**S100PBP – S100P-binding protein, Homo sapiens**

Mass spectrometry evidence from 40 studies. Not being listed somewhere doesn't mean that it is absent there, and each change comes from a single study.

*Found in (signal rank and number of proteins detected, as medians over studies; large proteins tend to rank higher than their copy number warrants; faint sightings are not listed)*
LS180 cells: no. 4500 of 11000 (1 study)
Ewing sarcoma cells: no. 3700 of 7300 (1 study)
A2780 cells: no. 4100 of 7300 (1 study)
blastocyst: no. 4000 of 5800 (1 study)
A549 cells (Homo sapiens with Influenza A virus): no. 5000 of 8800 (2 studies, 4400 to 5700)
HEK293T cells: no. 4800 of 7600 (3 studies, 3000 to 5300)
CD8+ CAR-T cells: no. 4400 of 6400 (1 study)
A549 cells: no. 5200 of 8600 (2 studies, 5000 to 5500)
CD4+ T cells: no. 5000 of 7700 (2 studies, 4700 to 5300)
cancer cell lines: no. 4900 of 7300 (1 study)
D283 Med cells: no. 6600 of 9600 (1 study)
iPSC-derived cardiomyocytes: no. 7100 of 11000 (1 study)
HCT116 cells: no. 7500 of 11000 (1 study)

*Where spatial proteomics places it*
nucleus: NCI-H1568 cells, NCI-H1975 cells, NCI-H2009 cells, NCI-H727 cells, HEK293 cells
nucleosol: HCC827 cells, MCF7 cells, NCI-H322 cells

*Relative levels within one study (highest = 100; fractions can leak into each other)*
haematopoietic and lymphoid cancer cell lines 100, bone cancer cell lines 97, soft tissue cancer cell lines 71, esophagus cancer cell lines 65, down to thyroid cancer cells 16
HCC1569 cells 100, HCC1187 cells 94, HCC70 cells 92, BT-549 cells 83, down to LCC2 cells 51

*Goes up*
human HEK293T cells | chronic heat stress 39 °C for 1 day vs 37 °C, wild type | 3.3x (n=3)
human HEK293T cells | chronic heat stress 39 °C for 4 days vs 37 °C, wild type | 3.1x (n=3)
human IMR90 lung fibroblasts | 8 uM Bortezomib (4 h) vs untreated, proliferative cells | 2x (n=4)
human IMR90 lung fibroblasts | 8 uM Bortezomib (4 h) vs untreated, senescent cells | 1.5x (n=4)
human PaTu-8988T pancreatic cancer cells | 500 nM brequinar (24 h) vs DMSO | 1.4x (n=3)
human PaTu-8988T pancreatic cancer cells | 5 uM brequinar (24 h) vs DMSO | 1.7x (n=3)

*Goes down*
primary B cells isolated from human peripheral blood and cultured | EBV infection (2 days) vs uninfected | 1.8x (n=3)
human DLD-1 colorectal cancer cells | WEHI-092 (10 µM, 6 h) vs DMSO | 25x (n=5)
human DLD-1 colorectal adenocarcinoma cells | WEHI-092 (6 h) vs DMSO | 25x (n=5)
embryoid bodies differentiated from human HS980 embryonic stem cells vs human HS980 embryonic stem cells | embryoid body differentiation vs undifferentiated stem cells | 1.3x (n=3)
human hiPSC-derived Ngn2-induced neurons vs human hiPSCs | Ngn2-induced neurons (18 days) vs hiPSCs | 8x (n=2)
H9 human embryonic stem cells differentiating into induced neurons by NGN2 induction | day 2 vs day 0 of neuronal differentiation | 1.4x (n=2)
H9 human embryonic stem cells differentiating into induced neurons by NGN2 induction | day 4 vs day 0 of neuronal differentiation | 1.6x (n=2)
H9 human embryonic stem cells differentiating into induced neurons by NGN2 induction | day 6 vs day 0 of neuronal differentiation | 2x (n=2)
H9 human embryonic stem cells differentiating into induced neurons by NGN2 induction | day 8 vs day 0 of neuronal differentiation | 2x (n=2); this study has 2 more such comparisons
human KOLF2.1J iPSCs differentiated into neurons in culture | day 3 of neuronal differentiation vs undifferentiated iPSCs | 3.8x (n=5)
human Ff-I01 iPSCs differentiated into hepatocyte-like cells in 2D culture | day 21 of differentiation vs day 0 iPSCs | 2.3x (n=3)
Mel-167 circulating melanoma tumor cell line with doxycycline-inducible CTTN shRNA | doxycycline-induced CTTN knockdown vs uninduced | 2x (n=3)
human MM.1S multiple myeloma cells | E14 (1 µM, 18 h) vs DMSO | 2x (n=4)
human PANC-1 pancreatic cancer cells | PRLX-93936 (500 nM, 10 h) vs DMSO | 2.5x (n=3)
human PANC-1 pancreatic cancer cells | RMC-7977 (168 h) vs DMSO | 1.5x (n=3)
human SH-SY5Y neuroblastoma cells | differentiation for 10 days vs undifferentiated, wild type | 2.7x (n=3)
human SU-DHL-6 diffuse large B cell lymphoma cells | DOT1L inhibitor plus EZH2 inhibitor vs DMSO | 1.7x (n=4)
human naive pluripotent stem cells differentiated in 2D culture toward trophectoderm | 2% DMSO vs N2B27 medium without DMSO | 1.9x

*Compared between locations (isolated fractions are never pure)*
Homo sapiens CD4+ T cells | nucleus vs cytosol, resting cells | 4.1x higher (n=3)

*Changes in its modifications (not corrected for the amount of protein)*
S72 phosphorylation (Q96BU1): human PANC-1 pancreatic carcinoma cells | vvDD-IL2 vaccinia virus infection vs mock | 1.5x lower (n=4)